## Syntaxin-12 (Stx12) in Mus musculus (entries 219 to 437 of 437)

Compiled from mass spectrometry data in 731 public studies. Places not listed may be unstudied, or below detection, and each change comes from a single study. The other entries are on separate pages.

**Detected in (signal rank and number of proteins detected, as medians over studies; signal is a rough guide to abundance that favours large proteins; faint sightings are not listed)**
  lens fiber cells [rank 1400 of 2300 (1 study)]
  pluripotent stem cells [rank 2500 of 7000 (1 study)]
  Hoxb8-derived neutrophils [rank 1900 of 3900 (1 study)]
  muscle [rank 1800 of 3500 (1 study)]
  blood basophils [rank 1800 of 3700 (1 study)]
  granulosa cells [rank 1700 of 3200 (1 study)]
  embryonic stem cells [rank 2100 of 4900 (24 studies, middle half 2000 to 2500)]
  embryo [rank 2200 of 5400 (2 studies, 1900 to 2600)]
  spleen [rank 2500 of 6600 (11 studies, middle half 2300 to 3000)]
  Pfa1 embryonic fibroblasts [rank 1600 of 2800 (1 study)]
  proximal colon [rank 2400 of 5900 (1 study)]
  abscess interface (Mus musculus with Staphylococcus aureus) [rank 1400 of 2200 (1 study)]
  KPK cells [rank 1900 of 3700 (1 study)]
  lung neutrophils [rank 2000 of 4000 (2 studies, 1900 to 2000)]
  NIH-3T3 cells [rank 2300 of 5300 (6 studies, 1900 to 3600)]
  cortical thymic epithelial cells [rank 1700 of 2900 (1 study)]
  B16-F10 cells [rank 2700 of 7400 (1 study)]
  AML12 cells [rank 2000 of 4100 (3 studies, 1200 to 2200)]
  MH22a cells [rank 2500 of 6300 (1 study)]
  pelvis [rank 2500 of 6100 (1 study)]
  colon (Mus musculus with Citrobacter rodentium) [rank 2200 of 4700 (1 study)]
  mini-oocytes [rank 2500 of 6000 (1 study)]
  LM3 cells [rank 2400 of 5800 (1 study)]
  Ba/F3 cells [rank 2300 of 5300 (2 studies, 2000 to 2600)]
  forearm bone [rank 2600 of 6400 (1 study)]
  ileum [rank 2600 of 6100 (1 study)]
  reprogrammed hepatocytes [rank 2000 of 3800 (1 study)]
  saliva [rank 1700 of 2700 (1 study)]
  distal colon [rank 2600 of 6000 (1 study)]
  lung adenocarcinoma cells [rank 2500 of 5500 (1 study)]
  blood progenitor cells [rank 3100 of 8300 (1 study)]
  peripheral nerve [rank 1800 of 2900 (1 study)]
  gastrocnemius muscle [rank 2200 of 4100 (3 studies, 600 to 2300)]
  CD8+ T cells [rank 2800 of 6700 (12 studies, middle half 2400 to 3400)]
  Th17 cells [rank 2700 of 6000 (1 study)]
  bone marrow monocytes [rank 2200 of 4100 (1 study)]
  T cells [rank 2700 of 6100 (3 studies, 2300 to 3600)]
  AML cells [rank 2600 of 5600 (1 study)]
  rectus femoris muscle [rank 1800 of 2700 (1 study)]
  diaphragm [rank 2700 of 6100 (1 study)]
  cortical astrocytes [rank 2800 of 6500 (1 study)]
  Pfa1 cells [rank 2200 of 4100 (1 study)]
  heart infarct border zone [rank 1900 of 2900 (1 study)]
  synovial fluid cells [rank 2000 of 3100 (1 study)]
  IMG microglial cells [rank 3200 of 7700 (2 studies, 3100 to 3200)]
  cerebrospinal fluid [rank 1900 of 2800 (1 study)]
  ML-1 cells [rank 3100 of 7100 (1 study)]
  muscle stem cells [rank 2800 of 5900 (2 studies, 1200 to 4500)]
  B cells [rank 3100 of 6800 (2 studies)]
  hematopoietic progenitor cells [rank 3000 of 6600 (1 study)]
  kidney tubules [rank 2900 of 6100 (2 studies, 2400 to 3500)]
  cardiomyocytes [rank 2800 of 5800 (2 studies, 2800 to 2900)]
  leukemia stem cells [rank 2900 of 6100 (2 studies, 1400 to 4500)]
  gastruloids [rank 2700 of 5000 (1 study)]
  gonadal adipose tissue [rank 3100 of 6400 (1 study)]
  retinal progenitor cells [rank 2600 of 4700 (1 study)]
  γδT17 cells [rank 3000 of 6100 (1 study)]
  pancreatic epithelial cells [rank 2900 of 5400 (1 study)]
  cytotoxic T cells [rank 3200 of 6600 (5 studies, 2200 to 3600)]
  activated B cells [rank 3500 of 7800 (2 studies, 3500 to 3600)]
  calvaria [rank 2700 of 4600 (1 study)]
  bone marrow inflammatory monocytes [rank 3400 of 6700 (1 study)]
  naive CD4+ T cells [rank 2700 of 4200 (2 studies, 2300 to 3100)]
  induced regulatory T cells [rank 2600 of 3800 (1 study)]
  CD4+ T cells [rank 3600 of 7100 (5 studies, 2800 to 4200)]
  thymus [rank 3800 of 7900 (2 studies, 3600 to 4000)]
  iKras PDAC cells [rank 3200 of 5100 (1 study)]
  large intestine [rank 3900 of 7300 (1 study)]
  N9 microglia [rank 3700 of 6300 (1 study)]
  spleen B cells [rank 3600 of 5900 (2 studies, 3500 to 3700)]
  activated splenocytes [rank 3500 of 5000 (1 study)]
  lymph node T cells [rank 4200 of 7000 (1 study)]
  mammary xenograft tumor (Homo sapiens with Mus musculus) [rank 4800 of 8100 (1 study)]
  blood myeloid cells [rank 4200 of 6000 (1 study)]
  hippocampal graft (Homo sapiens with Mus musculus) [rank 4800 of 7600 (1 study)]
  Th2 cells [rank 4700 of 7200 (2 studies)]

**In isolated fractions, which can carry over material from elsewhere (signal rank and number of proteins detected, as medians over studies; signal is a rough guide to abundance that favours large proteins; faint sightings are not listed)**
  gonadal white adipocytes, culture medium [rank 270 of 6900 (1 study)]
  COPI vesicles [rank 78 of 560 (1 study)]
  bone marrow-derived macrophages, phagosomes [rank 170 of 2100 (1 study)]
  B16-F1 cells, extracellular vesicles [rank 150 of 1500 (1 study)]
  frontal cortex, synaptosomes [rank 220 of 3000 (1 study)]
  B16-F1R2 cells, extracellular vesicles [rank 170 of 1500 (1 study)]
  cortical neuron neurites, neurites [rank 360 of 4500 (1 study)]
  B16-F10 cells, extracellular vesicles [rank 200 of 1400 (2 studies, 180 to 230)]
  bone marrow-derived dendritic cells, phagosomes [rank 280 of 2300 (1 study)]
  inferior colliculus, synaptosome-enriched P2 fraction [rank 440 of 4700 (1 study)]
  cortical neuron soma, soma [rank 510 of 5800 (1 study)]
  dermal microvascular endothelial cells, extracellular vesicles [rank 420 of 3300 (1 study)]
  Melan-A cells, extracellular vesicles [rank 210 of 830 (1 study)]
  striatum, synaptosomes [rank 700 of 7800 (1 study)]
  hepatic stellate cells, membranes [rank 500 of 3900 (1 study)]
  E0771 LM2 cells, plasma membrane [rank 500 of 3300 (1 study)]
  mesothelial cells, membranes [rank 700 of 6000 (1 study)]
  small intestinal epithelial cells, membranes [rank 740 of 6400 (1 study)]
  cortical cultures, culture medium [rank 460 of 2500 (1 study)]
  cortical cultures, culture medium (Mus musculus with Human alphaherpesvirus 1) [rank 470 of 2600 (1 study)]
  GT1-7 cells, mitochondria [rank 550 of 3400 (1 study)]
  brain, extracellular vesicles [rank 470 of 2500 (2 studies, 250 to 690)]
  cerebellar neurons, axons [rank 320 of 1100 (1 study)]
  dental epithelium, nucleus [rank 430 of 2000 (1 study)]
  brain, synaptosomes [rank 410 of 1800 (1 study)]
  GT1-7 cells, light organelle pellet [rank 580 of 3500 (1 study)]
  cortical neurons, membranes [rank 450 of 2100 (1 study)]
  brain, synaptic vesicles [rank 560 of 3100 (1 study)]
  hippocampus, synaptic membranes [rank 540 of 2900 (1 study)]
  striatum synaptosomes, synaptosomes [rank 520 of 2500 (1 study)]
  cancer-associated fibroblasts, culture medium [rank 620 of 3400 (1 study)]
  RAW264.7 cells, phagosomes [rank 560 of 2800 (1 study)]
  testis, 80S ribosomes [rank 410 of 1400 (1 study)]
  bone marrow, membranes [rank 1000 of 8500 (1 study)]
  brain endothelial cells, extracellular vesicles [rank 810 of 4900 (1 study)]
  heart, membranes [rank 720 of 3800 (2 studies, 430 to 1000)]
  brain, membranes [rank 730 of 3900 (3 studies, 540 to 770)]
  cerebral cortex, synaptosomes [rank 940 of 6400 (2 studies, 860 to 1000)]
  embryonic fibroblasts, membranes [rank 740 of 3700 (1 study)]
  hippocampus, synaptosomes [rank 850 of 4800 (5 studies, 340 to 990)]
  striatum, synaptic membranes [rank 670 of 3000 (1 study)]
  hippocampus, FACS-sorted mossy fiber synaptosomes [rank 610 of 2400 (1 study)]
  neocortex, polysomes [rank 550 of 2000 (1 study)]
  spleen, integral membranes [rank 610 of 2200 (1 study)]
  prefrontal cortex, synaptic membranes [rank 730 of 3100 (1 study)]
  brain, mitochondria [rank 740 of 3100 (1 study)]
  J774 macrophages, light membranes [rank 760 of 3100 (1 study)]
  brain and spinal cord, myelin [rank 900 of 4400 (1 study)]
  brain, synaptoneurosomes [rank 910 of 4300 (1 study)]
  liver, extracellular matrix [rank 780 of 2800 (1 study)]
  hippocampus, cytosol [rank 1300 of 7800 (1 study)]
  synaptosomes [rank 820 of 3000 (1 study)]
  retina, membranes [rank 980 of 4200 (1 study)]
  cerebral cortex, cytosol [rank 1400 of 8200 (1 study)]
  cerebellum, synaptic membranes [rank 870 of 3000 (1 study)]
  cerebral cortex, synaptoneurosomes [rank 1200 of 5500 (2 studies, 570 to 1800)]
  C2C12 cells, cytoplasm [rank 1400 of 6900 (1 study)]
  brown adipose tissue, mitochondria [rank 1100 of 4300 (1 study)]
  heart left ventricle, soluble fraction [rank 1100 of 3800 (1 study)]
  lung, nuclear extract [rank 1600 of 7400 (1 study)]
  brain microvessels, microvascular fragments [rank 2100 of 9100 (1 study)]
  bone marrow, cytoplasm [rank 2200 of 8000 (1 study)]

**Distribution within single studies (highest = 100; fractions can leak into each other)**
  glomerular endothelial cells 100, mesangial cells 42, podocytes 37
  brain 100, kidney 39, liver 30
  lung 100, thymus 25, spleen 22, kidney 21
  late 2-cell embryo 100, 4-cell embryo 93, morula 89, late 1-cell embryo 80, down to blastocyst 46
  cultured microglia 100, BV-2 cells 60, microglia 37
  brain 100, kidney 40, liver 29
  lung 100, subcutaneous white adipose tissue 99, spleen 94, brain 90, down to liver 29
  fractions of 4T1 cells: small extracellular vesicles 100, blebbisomes 70, motile vesicles 70, 2800 g pellet 55, down to large extracellular vesicles 47

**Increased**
  MYCi361 vs untreated, both activated [primary B cells from mouse lymph nodes]: 1.5-fold (n=3)
  amyloid plaques of APPPS1-21 mice vs regions of non-transgenic littermates [laser-microdissected brain tissue regions of mice]: 3.6-fold (n=6)
  wild-type C. rodentium-attached cells (6 dpi) vs uninfected [EpCAM+ colonic epithelial cells sorted from distal colon of C57BL/6 mice]: 2.5-fold (n=3)
  CRM12 C. rodentium-attached cells (6 dpi) vs uninfected [EpCAM+ colonic epithelial cells sorted from distal colon of C57BL/6 mice]: 2.6-fold (n=3)
  Beng50 vs untreated, wild-type cells [cultured mouse cells with wild-type ZNG1]: 1.6-fold (n=4)
  4 weeks high-fat diet then 4 weeks chow vs 8 weeks regular chow [epididymal visceral white adipose tissue of mice]: 1.8-fold (n=5)
  wild-type Citrobacter rodentium infection vs uninfected [intestinal epithelial cells isolated from the colon of mice]: 1.3-fold (n=2)
  unilateral ureteral obstruction vs sham operation [kidney of adult mice]: 1.5-fold (n=5)
  32 °C vs 37 °C, both in 350 mOsm/l medium [quiescent primary lung fibroblasts from mice, grown to confluence in culture]: 1.4-fold (n=2)
  IL-4 vs untreated [cultured primary mouse mast cells]: 1.6-fold (n=4)
  IgE and IL-4 vs untreated [cultured primary mouse mast cells]: 1.9-fold (n=4)
  day 21 vs day 7 of osteogenic differentiation [matrix vesicles isolated from extracellular matrix of MC3T3-E1 mouse osteoblast cultures]: 1.8-fold (n=3)
  E15.5 vs E14 [neocortex lysate of CD-1 mice]: 1.9-fold (n=3)
  beta-cell Vps41 knockout vs floxed control [pancreatic islets of female mice]: 1.8-fold (n=3)
  IFN-γ activation vs resting [phagosomes isolated from RAW264.7 mouse macrophages]: 3.5-fold (n=3)
  AdipoR1 knockout vs wild type [neural retina of mice]: 1.6-fold (n=6)
  zygotene vs leptotene spermatocytes [sorted male germ cells from mouse testis]: 1.8-fold (n=3)
  R6/2 vs non-carrier, both with astrocyte-targeted ZFP [striatum of mice]: 1.6-fold (n=3)
  smooth muscle-specific LRP1 knockout vs wild type [superior mesenteric artery of 14-week-old mice]: 2.4-fold (n=4)

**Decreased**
  activated vs naive [primary B cells from mouse lymph nodes]: 3.4-fold (n=3)
  anti-CD40 (40 h) vs naive [B cells purified from lymph nodes of adult C57BL/6 mice]: 1.6-fold (n=3)
  blastocyst vs full-grown oocyte [blastocysts from C57BL/6J female x PWK/PhJ male mice, cultured in vitro from 8-cell embryos vs full-grown oocytes of C57BL/6J female mice]: 1.5-fold (n=2)
  day 3 vs day 0 of reprogramming, CYLD-deficient [mouse embryonic fibroblasts and early iPSC colonies during reprogramming with Yamanaka factors]: 1.9-fold (n=3)
  cyclopiazonic acid (36 h) vs untreated [cranial motor neurons induced from mouse embryonic stem cells]: 1.6-fold (n=2)
  medium from Atg7 knockout adipocytes vs medium from wild type adipocytes, both on high-fat diet [medium conditioned for 24 h by gonadal white adipose tissue adipocytes from high-fat-diet-fed mice]: 1.7-fold (n=4)
  monocytic MDSC vs TAM [purified monocytic myeloid-derived suppressor cells differentiated ex vivo from bone marrow of C57BL/6 mice vs ex vivo differentiated bone marrow-derived myeloid cells of C57BL/6 mice cultured in B16F0-MCSF conditioned medium]: 4.2-fold (n=3)
  24 h 2D culture of primary hepatocytes vs whole liver [primary hepatocytes isolated from liver of adult male C57BL/6NTac mice and 2D-cultured vs liver of adult male C57BL/6NTac mice]: 2.3-fold (n=8)
  Ddx41 KI/KI knock-in vs wild type [retina of mice]: 1.5-fold (n=3)

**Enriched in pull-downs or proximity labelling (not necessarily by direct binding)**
  FZD4-BioID pull-down vs GFP-BioID pull-down [streptavidin pull-downs of V5-FZD4-BioID from mouse bEnd.3 brain endothelial cells vs streptavidin pull-downs of GFP-BioID from mouse bEnd.3 brain endothelial cells]: 2.9-fold (n=2)
  ATG7(1) pull-down vs empty vector pull-down [anti-FLAG pull-downs from Atg7 knockout mouse embryonic fibroblasts]: 2.4-fold (n=3)
  hydroxylamine-treated vs no-hydroxylamine control, untreated cells [acyl-biotin exchange pull-downs from immortalized mouse bone marrow-derived macrophages]: quantified only in untreated HA+ (n=3)
  hydroxylamine-treated vs no-hydroxylamine control, LPS-stimulated cells [acyl-biotin exchange pull-downs from immortalized mouse bone marrow-derived macrophages]: quantified only in LPS HA+ (n=3)
  APEX2 labeling vs APEX2-negative control [streptavidin pull-downs from medial forebrain bundle of adult mice with APEX2 expressed in dopaminergic neurons]: quantified only in MFB APEX2 (n=4)
  Anxa1-Cre APEX2 pull-down vs Cre-negative control, Lrrk2 G2019S vehicle [streptavidin pull-downs of APEX2-biotinylated proteins from the substantia nigra pars compacta of adult mice with Anxa1-Cre-targeted dopamine neurons]: 7.4-fold (n=3)
  APEX2 labeling vs APEX2-negative control [streptavidin pull-downs from ventral midbrain of adult mice with APEX2 expressed in dopaminergic neurons]: quantified only in VM APEX2 (n=4)

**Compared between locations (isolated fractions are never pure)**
  brain capillary fraction vs whole brain lysate [Mus musculus]: 1.9-fold lower (n=4)
  isolated brain endothelial cells vs full brain tissue [Mus musculus]: 1.9-fold higher (n=4)
  cerebellum vs hippocampus, males [Mus musculus synaptic membranes]: 1.7-fold lower (n=4)
  kidney vs brain [Mus musculus]: 2.6-fold lower (n=2)
  kidney vs liver, ZT4 [Mus musculus nuclear extract]: 2.1-fold higher (n=3)
  kidney vs liver, ZT7 [Mus musculus nuclear extract]: 2.1-fold higher (n=3)
  liver vs brain [Mus musculus]: 3.3-fold lower (n=2)
  liver vs brain [Mus musculus]: 3.5-fold lower (n=2)
  lung vs kidney [Mus musculus]: 4-fold higher (n=3)
  lung vs liver [Mus musculus membranes]: 3.9-fold higher (n=3)
  lung vs liver, ZT7 [Mus musculus nuclear extract]: 6.8-fold higher (n=3)
  lung vs liver, ZT10 [Mus musculus nuclear extract]: 3.6-fold higher (n=3)
  mesangial cells vs endothelial cells [Mus musculus]: 2.2-fold lower (n=5)
  podocytes vs endothelial cells [Mus musculus]: 2.7-fold lower (n=5)
  exosomes vs parental cell lysate [Mus musculus T-cell blasts]: 18-fold higher (n=3)

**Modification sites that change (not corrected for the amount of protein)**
  S139 phosphorylation (Q9ER00): insulin (100 nM, 10 min) vs no insulin, in control cells [mouse 3T3-L1 adipocytes differentiated in culture]: 3.9-fold higher (n=6)
  S139 phosphorylation (Q9ER00): insulin (100 nM, 10 min) vs no insulin, in MPQ-treated cells [mouse 3T3-L1 adipocytes differentiated in culture]: 5.1-fold higher (n=4)
  S139 phosphorylation (Q9ER00): TNF vs untreated, both insulin-stimulated [mouse 3T3-L1 adipocytes differentiated in culture]: 1.5-fold higher (n=4)
  S139 phosphorylation (Q9ER00): 72 h of epiblast-like cell induction vs untreated [mouse embryonic stem cells (E14TG2a) differentiated towards epiblast-like cells]: 4.3-fold lower (n=4)
  S142 phosphorylation (Q9ER00): BCNU and auranofin (2 h) vs untreated, both stimulated with insulin [3T3-L1 adipocytes differentiated in culture from fibroblasts]: 1.7-fold lower (n=4)
  S142 phosphorylation (Q9ER00): insulin stimulation vs no insulin, both untreated [3T3-L1 adipocytes differentiated in culture from fibroblasts]: 2.2-fold higher (n=4)
  S142 phosphorylation (Q9ER00): insulin (100 nM, 10 min) vs no insulin, in control cells [mouse 3T3-L1 adipocytes differentiated in culture]: 1.7-fold higher (n=6)
  S142 phosphorylation (Q9ER00): insulin (100 nM, 10 min) vs no insulin, in MPQ-treated cells [mouse 3T3-L1 adipocytes differentiated in culture]: 1.7-fold higher (n=4)
  S142 phosphorylation (Q9ER00): TNF vs untreated, both insulin-stimulated [mouse 3T3-L1 adipocytes differentiated in culture]: 1.6-fold higher (n=4)
  S142 phosphorylation (Q9ER00): HBSS starvation (1 h) vs fed DMEM, in ULK1-re-expressing cells [ULK1/ULK2 double knockout mouse embryonic fibroblasts]: 3.1-fold lower (n=5)
  S142 phosphorylation (Q9ER00): 72 h of epiblast-like cell induction vs untreated [mouse embryonic stem cells (E14TG2a) differentiated towards epiblast-like cells]: 4.3-fold lower (n=4)
  S142 phosphorylation (Q9ER00): long-acting glucagon analogue vs vehicle, chow diet [liver of mice]: 1.9-fold higher (n=4)
  S142 phosphorylation (Q9ER00): long-acting glucagon analogue vs vehicle, wild type on high-fat diet [liver of mice]: 2.1-fold higher (n=4)
  S142 phosphorylation (Q9ER00): Fgfr2 lacking exon 18 overexpression vs GFP [mouse NMuMG mammary epithelial cells stably expressing the indicated construct]: 2.4-fold higher (n=4)
  S142 phosphorylation (Q9ER00): Fgfr2 lacking exon 18 vs full-length Fgfr2 [mouse NMuMG mammary epithelial cells stably expressing the indicated construct]: 2.3-fold higher (n=4)
  S2 phosphorylation (Q9ER00): human ULK1 re-expression vs vector control, both starved in HBSS [ULK1/ULK2 double knockout mouse embryonic fibroblasts]: 5.1-fold higher (n=5)
  S218 phosphorylation (Q9ER00): dexamethasone vs untreated, both insulin-stimulated [mouse 3T3-L1 adipocytes differentiated in culture]: 2.3-fold lower (n=4)
  S218 phosphorylation (Q9ER00): dexamethasone vs untreated, both unstimulated [mouse 3T3-L1 adipocytes differentiated in culture]: 2.1-fold lower (n=4)
  S218 phosphorylation (Q9ER00): human ULK1 re-expression vs vector control, both starved in HBSS [ULK1/ULK2 double knockout mouse embryonic fibroblasts]: 7.8-fold higher (n=5)
  S92 phosphorylation (Q9ER00): dexamethasone vs untreated, both unstimulated [mouse 3T3-L1 adipocytes differentiated in culture]: 1.9-fold lower (n=4)
  S92 phosphorylation (Q9ER00): pilocarpine-induced status epilepticus vs mock treatment, both 24 h after, diazepam given to both [hippocampus of adult male C57BL/6N mice]: 1.5-fold higher (n=4)
  Y9 phosphotyrosine (Q9ER00): Fgfr2 lacking exon 18 vs full-length Fgfr2 [mouse NMuMG mammary epithelial cells stably expressing the indicated construct]: 2.4-fold higher (n=3)